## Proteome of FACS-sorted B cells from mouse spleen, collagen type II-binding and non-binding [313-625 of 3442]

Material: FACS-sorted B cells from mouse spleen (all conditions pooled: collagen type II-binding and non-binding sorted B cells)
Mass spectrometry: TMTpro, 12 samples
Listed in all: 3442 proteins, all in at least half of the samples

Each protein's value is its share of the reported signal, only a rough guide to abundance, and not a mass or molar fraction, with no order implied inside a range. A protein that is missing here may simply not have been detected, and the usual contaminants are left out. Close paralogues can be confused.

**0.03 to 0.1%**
Symbol	Protein name
Acaa2	3-ketoacyl-CoA thiolase, mitochondrial
Acadl	Long-chain specific acyl-CoA dehydrogenase, mitochondrial
Acat1	Acetyl-CoA acetyltransferase, mitochondrial
Acly	ATP-citrate synthase
Acss1	Acetyl-coenzyme A synthetase 2-like, mitochondrial
Actl6a	Actin-like protein 6A
Actr2	Actin-related protein 2
Adh5	Alcohol dehydrogenase class-3
Ahcy	Adenosylhomocysteinase
Aimp1	Aminoacyl tRNA synthase complex-interacting multifunctional protein 1
Ak2	Adenylate kinase 2, mitochondrial
Akr1a1	Aldo-keto reductase family 1 member A1
Akr1b1	Aldo-keto reductase family 1 member B1
Aldh9a1	4-trimethylaminobutyraldehyde dehydrogenase
Ankfy1	Rabankyrin-5
Anxa5	Annexin A5
Ap1b1	AP-1 complex subunit beta-1
Ap1m1	AP-1 complex subunit mu-1
Apex1	DNA repair nuclease/redox regulator APEX1
Arhgap17	Rho GTPase-activating protein 17
Arhgap25	Rho GTPase-activating protein 25
Arhgap4	Rho GTPase activating protein 4
Arhgap45	Rho GTPase-activating protein 45
Arhgdia	Rho GDP-dissociation inhibitor 1
Arhgef1	Rho guanine nucleotide exchange factor 1
Arpc5	Actin-related protein 2/3 complex subunit 5
Ash2l	Set1/Ash2 histone methyltransferase complex subunit ASH2
Atad3a	ATPase family AAA domain-containing protein 3A
Atic	Bifunctional purine biosynthesis protein ATIC
Atp1a1	Sodium/potassium-transporting ATPase subunit alpha-1
Atp5f1c	ATP synthase F(1) complex subunit gamma, mitochondrial
Atp5pd	ATP synthase peripheral stalk subunit d, mitochondrial
B2m	Beta-2-microglobulin
Bank1	B-cell scaffold protein with ankyrin repeats
Bcap31	B-cell receptor-associated protein 31
Bcas2	Pre-mRNA-splicing factor SPF27
Bin1	Myc box-dependent-interacting protein 1
Cand1	Cullin-associated NEDD8-dissociated protein 1
Capza2	F-actin-capping protein subunit alpha-2
Cat	Catalase
Ccar1	Cell division cycle and apoptosis regulator protein 1
Cd180	CD180 antigen
Cd22	B-cell receptor CD22
Cd79b	B-cell antigen receptor complex-associated protein beta chain
Cdc5l	Cell division cycle 5-like protein
Cdk11b	Cyclin-dependent kinase 11B
Chchd3	MICOS complex subunit Mic19
Cisd2	CDGSH iron-sulfur domain-containing protein 2
Ckap4	Cytoskeleton-associated protein 4
Clic1	Chloride intracellular channel protein 1
Clint1	Clathrin interactor 1
Cmpk1	UMP-CMP kinase
Cmtr1	Cap-specific mRNA (nucleoside-2'-O-)-methyltransferase 1
Cnn2	Calponin-2
Cnp	2',3'-cyclic-nucleotide 3'-phosphodiesterase
Copa	Coatomer subunit alpha
Coro1b	Coronin-1B
Coro7	Coronin-7
Cox6b1	Cytochrome c oxidase subunit 6B1
Cpsf6	Cleavage and polyadenylation specificity factor subunit 6
Cs	Citrate synthase, mitochondrial
Cse1l	Exportin-2
Csk	Tyrosine-protein kinase CSK
Ctse	Cathepsin E
Cybb	NADPH oxidase 2
D8Ertd738e	Leydig cell tumor 10 kDa protein homolog
Dars1	Aspartate--tRNA ligase, cytoplasmic
Dazap1	DAZ-associated protein 1
Dcps	m7GpppX diphosphatase
Ddost	Dolichyl-diphosphooligosaccharide--protein glycosyltransferase 48 kDa subunit
Ddx39b	Spliceosome RNA helicase Ddx39b
Ddx3x	ATP-dependent RNA helicase DDX3X
Dhx15	ATP-dependent RNA helicase DHX15
Dis3	Exosome complex exonuclease RRP44
Dld	Dihydrolipoyl dehydrogenase, mitochondrial
Dlst	Dihydrolipoyllysine-residue succinyltransferase component of 2-oxoglutarate dehydrogenase complex, mitochondrial
Dnaja2	DnaJ homolog subfamily A member 2
Dnajc8	DnaJ homolog subfamily C member 8
Dnajc9	DnaJ homolog subfamily C member 9
Dnttip2	Deoxynucleotidyltransferase terminal-interacting protein 2
Dock10	Dedicator of cytokinesis protein 10
Dock11	Dedicator of cytokinesis protein 11
Dock2	Dedicator of cytokinesis protein 2
Dpp3	Dipeptidyl peptidase 3
Dynll1/Dynll2	Dynein light chain 1, cytoplasmic
Eif3a	Eukaryotic translation initiation factor 3 subunit A
Eif3b	Eukaryotic translation initiation factor 3 subunit B
Eif3l	Eukaryotic translation initiation factor 3 subunit L
Eif4a1	Eukaryotic initiation factor 4A-I
Eif4e	Eukaryotic translation initiation factor 4E
Epb41l2	Band 4.1-like protein 2
Erp29	Endoplasmic reticulum resident protein 29
Erp44	Endoplasmic reticulum resident protein 44
Etfa	Electron transfer flavoprotein subunit alpha, mitochondrial
Etfb	Electron transfer flavoprotein subunit beta
Farsb	Phenylalanine--tRNA ligase beta subunit
Fbl	rRNA 2'-O-methyltransferase fibrillarin
Fcer2	Low affinity immunoglobulin epsilon Fc receptor
Fermt3	Fermitin family homolog 3
Fh	Fumarate hydratase, mitochondrial
Fkbp4	Peptidyl-prolyl cis-trans isomerase FKBP4
Flnb	Filamin-B
Fmnl1	Formin-like protein 1
G6pdx	Glucose-6-phosphate 1-dehydrogenase X
Ganab	Neutral alpha-glucosidase AB
Gart	Trifunctional purine biosynthetic protein adenosine-3
Gbp9	Guanylate-binding protein 9
Gfpt1	Glutamine--fructose-6-phosphate aminotransferase [isomerizing] 1
Gimap9	GTPase IMAP family member 9
Gnai2	Guanine nucleotide-binding protein G(i) subunit alpha-2
Gpd2	Glycerol-3-phosphate dehydrogenase, mitochondrial
Grb2	Growth factor receptor-bound protein 2
Gstp1/Gstp2	Glutathione S-transferase P 1
Hadhb	Trifunctional enzyme subunit beta, mitochondrial
Hip1r	Huntingtin-interacting protein 1-related protein
Hk1	Hexokinase-1
Hmgcs2	Hydroxymethylglutaryl-CoA synthase, mitochondrial
Hmox2	Heme oxygenase 2
Hnrnpdl	Heterogeneous nuclear ribonucleoprotein D-like
Hnrnpul1	Heterogeneous nuclear ribonucleoprotein U-like protein 1
Hsdl2	Hydroxysteroid dehydrogenase-like protein 2
Idh2	Isocitrate dehydrogenase [NADP], mitochondrial
Ighd	Ig delta chain C region secreted form
Ik	Protein Red
Ikzf3	Zinc finger protein Aiolos
Ilf3	Interleukin enhancer-binding factor 3
Itgb2	Integrin beta-2
Ivd	Isovaleryl-CoA dehydrogenase, mitochondrial
Jup	Junction plakoglobin
Kars1	Lysine--tRNA ligase
Kif5b	Kinesin-1 heavy chain
Kpnb1	Importin subunit beta-1
Krt8	Keratin, type II cytoskeletal 8
Limd2	LIM domain-containing protein 2
Lmna	Prelamin-A/C
Lrrc59	Leucine-rich repeat-containing protein 59
Lsm6	U6 snRNA-associated Sm-like protein LSm6
Ly6d	Lymphocyte antigen 6D
Lyn	Tyrosine-protein kinase Lyn
Macf1	Microtubule-actin cross-linking factor 1, isoforms 1/2/3/4
Map4	Microtubule-associated protein 4
Mapre1	Microtubule-associated protein RP/EB family member 1
Mcm5	DNA replication licensing factor MCM5
Me2	NAD-dependent malic enzyme, mitochondrial
Mndal	Myeloid cell nuclear differentiation antigen-like protein
Ms4a1	B-lymphocyte antigen CD20
Mtco2	Cytochrome c oxidase subunit 2
Mthfd1	C-1-tetrahydrofolate synthase, cytoplasmic
Mtrex	Exosome RNA helicase MTR4
Mtx1	Metaxin-1
Myo1c	Unconventional myosin-Ic
Myo1g	Unconventional myosin-Ig
Nans	N-acetylneuraminate-9-phosphate synthase
Ndufa9	NADH dehydrogenase [ubiquinone] 1 alpha subcomplex subunit 9, mitochondrial
Nnt	NAD(P) transhydrogenase, mitochondrial
Nolc1	Nucleolar and coiled-body phosphoprotein 1
Nop14	Nucleolar protein 14
Nop2	28S rRNA (cytosine-C(5))-methyltransferase
Nop58	Nucleolar protein 58
Nudc	Nuclear migration protein nudC
Nup210	Nuclear pore membrane glycoprotein 210
Nup93	Nuclear pore complex protein Nup93
Ola1	Obg-like ATPase 1
Oxct1	Succinyl-CoA:3-ketoacid coenzyme A transferase 1, mitochondrial
Pa2g4	Proliferation-associated protein 2G4
Pabpc1	Polyadenylate-binding protein 1
Park7	Parkinson disease protein 7 homolog
Pck2	Phosphoenolpyruvate carboxykinase [GTP], mitochondrial
Pcna	Proliferating cell nuclear antigen
Pdcd6ip	Programmed cell death 6-interacting protein
Pdhb	Pyruvate dehydrogenase E1 component subunit beta, mitochondrial
Pds5a	Sister chromatid cohesion protein PDS5 homolog A
Pds5b	Sister chromatid cohesion protein PDS5 homolog B
Pfas	Phosphoribosylformylglycinamidine synthase
Pgam1	Phosphoglycerate mutase 1
Pgd	6-phosphogluconate dehydrogenase, decarboxylating
Pgls	6-phosphogluconolactonase
Phgdh	D-3-phosphoglycerate dehydrogenase
Pmpcb	Mitochondrial-processing peptidase subunit beta
Pnkp	Bifunctional polynucleotide phosphatase/kinase
Pnn	Pinin
Polr2b	DNA-directed RNA polymerase II subunit RPB2
Ppid	Peptidyl-prolyl cis-trans isomerase D
Ppm1g	Protein phosphatase 1G
Ppp1ca	Serine/threonine-protein phosphatase PP1-alpha catalytic subunit
Ppp1r18	Phostensin
Ppp2r1a	Serine/threonine-protein phosphatase 2A 65 kDa regulatory subunit A alpha isoform
Ppp3ca	Protein phosphatase 3 catalytic subunit alpha
Prdx4	Peroxiredoxin-4
Prkar1a	cAMP-dependent protein kinase type I-alpha regulatory subunit
Prkcb	Protein kinase C beta type
Prpf31	U4/U6 small nuclear ribonucleoprotein Prp31
Psma1	Proteasome subunit alpha type-1
Psma4	Proteasome subunit alpha type-4
Psma7/Psma8	Proteasome subunit alpha type-7
Psmc2	26S proteasome regulatory subunit 7
Psmc6	26S proteasome regulatory subunit 10B
Psmd1	26S proteasome non-ATPase regulatory subunit 1
Psmd2	26S proteasome non-ATPase regulatory subunit 2
Psme1	Proteasome activator complex subunit 1
Ptbp3	Polypyrimidine tract-binding protein 3
Ptk2b	Protein-tyrosine kinase 2-beta
Puf60	Poly(U)-binding-splicing factor PUF60
Pura	Transcriptional activator protein Pur-alpha
Pygb	Glycogen phosphorylase, brain form
Rab10	Ras-related protein Rab-10
Rab11b/Rab11a	Ras-related protein Rab-11B
Rab14	Ras-related protein Rab-14
Rab18	Ras-related protein Rab-18
Rab1a	RAB1A, member RAS oncogene family
Rab1b	Ras-related protein Rab-1B
Rab7a	Ras-related protein Rab-7a
Rab8a	Ras-related protein Rab-8A
Rack1	Small ribosomal subunit protein RACK1
Raly	RNA-binding protein Raly
Rars1	Arginine--tRNA ligase, cytoplasmic
Rbbp4	Histone-binding protein RBBP4
Rbm25	RNA-binding protein 25
Rbm26	RNA-binding protein 26
Rbm39	RNA-binding protein 39
Rcc2	Protein RCC2
Rhog	Rho-related GTP-binding protein RhoG
Rnf213	E3 ubiquitin-protein ligase RNF213
Rnh1	Ribonuclease inhibitor
Rpa1	Replication protein A 70 kDa DNA-binding subunit
Rpl10a	Large ribosomal subunit protein uL1
Rpl15	Large ribosomal subunit protein eL15
Rpl17	Large ribosomal subunit protein uL22
Rpl18	Large ribosomal subunit protein eL18
Rpl19	Large ribosomal subunit protein eL19
Rpl24	Large ribosomal subunit protein eL24
Rpl27	Large ribosomal subunit protein eL27
Rpl29	Large ribosomal subunit protein eL29
Rpl32	Large ribosomal subunit protein eL32
Rpl37	Large ribosomal subunit protein eL37
Rpl7a	Large ribosomal subunit protein eL8
Rpl8	Large ribosomal subunit protein uL2
Rplp2	Large ribosomal subunit protein P2
Rpn2	Dolichyl-diphosphooligosaccharide--protein glycosyltransferase subunit 2
Rprd1b	Regulation of nuclear pre-mRNA domain-containing protein 1B
Rprd2	Regulation of nuclear pre-mRNA domain-containing protein 2
Rps10	Small ribosomal subunit protein eS10
Rps11	Small ribosomal subunit protein uS17
Rps14	Small ribosomal subunit protein uS11
Rps18	Small ribosomal subunit protein uS13
Rps19	Small ribosomal subunit protein eS19
Rps20	Small ribosomal subunit protein uS10
Rps25	Small ribosomal subunit protein eS25
Rps26	Small ribosomal subunit protein eS26
Rps5	Small ribosomal subunit protein uS7
Rps6	Small ribosomal subunit protein eS6
Ruvbl1	RuvB-like 1
Sap18	Histone deacetylase complex subunit SAP18
Sarnp	SAP domain-containing ribonucleoprotein
Sars1	Serine--tRNA ligase, cytoplasmic
Sdhb	Succinate dehydrogenase [ubiquinone] iron-sulfur subunit, mitochondrial
Sec11a	Signal peptidase complex catalytic subunit SEC11A
Septin7	Septin-7
Serbp1	SERPINE1 mRNA-binding protein 1
Sf1	Splicing factor 1
Sf3a1	Splicing factor 3A subunit 1
Sf3b2	Splicing factor 3B subunit 2
Sfxn3	Sideroflexin-3
Sh3kbp1	SH3 domain-containing kinase-binding protein 1
Shmt2	Serine hydroxymethyltransferase, mitochondrial
Sipa1	Signal-induced proliferation-associated protein 1
Sltm	SAFB-like transcription modulator
Smarca4	SWI/SNF-related matrix-associated actin-dependent regulator of chromatin subfamily A member 4
Smarcc2	SWI/SNF complex subunit SMARCC2
Snd1	Staphylococcal nuclease domain-containing protein 1
Snrnp70	U1 small nuclear ribonucleoprotein 70 kDa
Snrpa	U1 small nuclear ribonucleoprotein A
Snrpd1	Small nuclear ribonucleoprotein Sm D1
Snw1	SNW domain-containing protein 1
Srrm2	Serine/arginine repetitive matrix protein 2
Srsf1	Serine/arginine-rich splicing factor 1
Srsf3	Serine/arginine-rich splicing factor 3
Srsf5	Serine/arginine-rich splicing factor 5
Ssr3	Translocon-associated protein subunit gamma
Ssrp1	FACT complex subunit SSRP1
Stk10	Serine/threonine-protein kinase 10
Stk4	Serine/threonine-protein kinase 4
Sucla2	Succinate--CoA ligase [ADP-forming] subunit beta, mitochondrial
Suclg2	Succinate--CoA ligase [GDP-forming] subunit beta, mitochondrial
Sun2	SUN domain-containing protein 2
Syncrip	Heterogeneous nuclear ribonucleoprotein Q
Tagln2	Transgelin-2
Tapbp	Tapasin
Tbca	Tubulin-specific chaperone A
Tbl1xr1	F-box-like/WD repeat-containing protein TBL1XR1
Tcerg1	Transcription elongation regulator 1
Tfam	Transcription factor A, mitochondrial
Thumpd1	THUMP domain-containing protein 1
Tmem109	Voltage-gated monoatomic cation channel TMEM109
Tmod3	Tropomodulin-3
Tmx3	Protein disulfide-isomerase TMX3
Tomm70	Mitochondrial import receptor subunit TOM70
Tpi1	Triosephosphate isomerase
Tpm3	Tropomyosin 3, gamma
Trap1	Heat shock protein 75 kDa, mitochondrial
Tubb5	Tubulin beta-5 chain
Txn	Thioredoxin
Uba2	SUMO-activating enzyme subunit 2
Usp5	Ubiquitin carboxyl-terminal hydrolase 5
Vars1	Valine--tRNA ligase
Vav1	Proto-oncogene vav
Vcl	Vinculin
Vps4b	Vacuolar protein sorting-associated protein 4B
Wdfy4	WD repeat- and FYVE domain-containing protein 4
Xpo1	Exportin-1
Yars1	Tyrosine--tRNA ligase, cytoplasmic
Ywhae	14-3-3 protein epsilon
Yy1	Transcriptional repressor protein YY1